# cyn-16 (CYclophyliN), Caenorhabditis elegans

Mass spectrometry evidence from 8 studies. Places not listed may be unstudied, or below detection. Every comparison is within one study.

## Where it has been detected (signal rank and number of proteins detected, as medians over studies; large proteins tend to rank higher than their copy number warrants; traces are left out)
young adult	no. 2400 of 5400 (1 study)
whole organism	no. 2500 of 4500 (3 studies, 2500 to 3700)
whole animal	no. 3300 of 5500 (2 studies, 3200 to 3400)

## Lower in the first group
added Sip1 vs no added chaperone, in insoluble fraction of lysate from non-synchronized hsp-17 deletion Caenorhabditis elegans heated at 37 °C: 2x (n=4)
rpn-6 RNAi vs empty vector RNAi, in whole day 5 adult Caenorhabditis elegans worms: quantified only in Vector RNAi (n=3)